== Francisella tularensis FTN_0033 (chorismate mutase) ==

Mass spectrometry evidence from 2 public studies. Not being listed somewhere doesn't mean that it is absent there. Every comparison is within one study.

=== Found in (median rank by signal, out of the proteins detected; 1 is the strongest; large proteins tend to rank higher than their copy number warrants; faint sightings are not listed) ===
- cultured cells — #330 of 1300 (1 study)

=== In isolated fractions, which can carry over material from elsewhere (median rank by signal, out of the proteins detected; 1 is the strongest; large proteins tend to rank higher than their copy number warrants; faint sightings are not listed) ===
- cultured cells, membranes — #210 of 1100 (1 study)

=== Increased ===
- lpxD1 null mutant vs wild type, both at 18 °C, in membrane-enriched fraction of Francisella tularensis subsp. novicida U112 cultures: 1.7-fold (n=3)
- lpxD1 null mutant vs wild type, both at 21 °C, in membrane-enriched fraction of Francisella tularensis subsp. novicida U112 cultures: 2.9-fold (n=3)
- lpxD1 null mutant vs wild type, both at 25 °C, in membrane-enriched fraction of Francisella tularensis subsp. novicida U112 cultures: 2.5-fold (n=3)